ENTPD8 (Ectonucleoside triphosphate diphosphohydrolase 8) in Homo sapiens

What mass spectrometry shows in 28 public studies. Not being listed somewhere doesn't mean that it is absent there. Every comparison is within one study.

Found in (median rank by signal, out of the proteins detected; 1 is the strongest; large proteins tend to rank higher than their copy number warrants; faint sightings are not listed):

• bile  rank 860 of 2000 (2 studies, 820 to 890)
• jejunal mucosa  rank 2000 of 6400 (1 study)
• jejunal enteroids  rank 2100 of 6700 (1 study)
• jejunal enterocytes  rank 2300 of 6200 (1 study)
• Caco-2 cells  rank 1900 of 3900 (2 studies, 1400 to 2400)
• colon organoids  rank 2900 of 6800 (1 study)
• intestinal organoid monolayers (Homo sapiens with microbial community)  rank 2900 of 6300 (1 study)
• liver  rank 2800 of 4900 (3 studies, 1700 to 2800)
• rectal cancer  rank 2600 of 4000 (1 study)
• SW480 cells  rank 3900 of 7700 (4 studies, 1900 to 5800)
• hepatocytes  rank 3300 of 5100 (1 study)
• patient-derived tumoroids  rank 4300 of 6600 (1 study)
• KYSE-270 cells  rank 4800 of 8300 (1 study)
• NCI-H660 cells  rank 6400 of 9500 (1 study)

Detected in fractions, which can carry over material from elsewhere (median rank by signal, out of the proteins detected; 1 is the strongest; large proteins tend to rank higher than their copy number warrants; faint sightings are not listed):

• amniotic fluid, extracellular vesicles  rank 600 of 4100 (2 studies, 570 to 630)
• SW480 cells, extracellular vesicles  rank 560 of 2000 (1 study)

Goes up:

• human Ff-I01 iPSCs differentiated into hepatocyte-like cells in 2D culture; day 17 of differentiation vs day 0 iPSCs: 7x (n=2)
• human Ff-I01 iPSCs differentiated into hepatocyte-like cells in 2D culture; day 21 of differentiation vs day 0 iPSCs: 14x (n=3)
• liver tissue from patients with hepatocellular carcinoma; hepatocellular carcinoma tumor vs adjacent non-tumor tissue: 2.1x (n=124)
• laser-microdissected cells from formalin-fixed prostate tissue of a patient with signet ring cell carcinoma; signet ring carcinoma cells vs non-cancerous epithelial cells: quantified only in signet ring cells (n=3)

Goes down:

• extracellular vesicles isolated from human amniotic fluid; term vs second trimester gestation: 20x (n=6)
• human induced pluripotent stem cell-derived retinal pigment epithelium monolayers; 12 h after enzymatic dissociation vs undissociated monolayer: 1.4x (n=3)
• human induced pluripotent stem cell-derived retinal pigment epithelium monolayers; 48 h after enzymatic dissociation vs undissociated monolayer: 2.4x (n=3)

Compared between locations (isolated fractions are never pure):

• Homo sapiens; primary adipocytes vs stromal vascular fraction: 2x higher (n=7)
• human SW480 colorectal cancer cells; small extracellular vesicles vs cell lysate: quantified only in SW480 sEV (n=3)
• human SW480 colorectal cancer cells; large extracellular vesicles vs cell lysate: quantified only in SW480 lEV (n=3)
• human SW480 colorectal cancer cells; small membrane-bound remnants vs cell lysate: quantified only in SW480 sMB-R (n=3)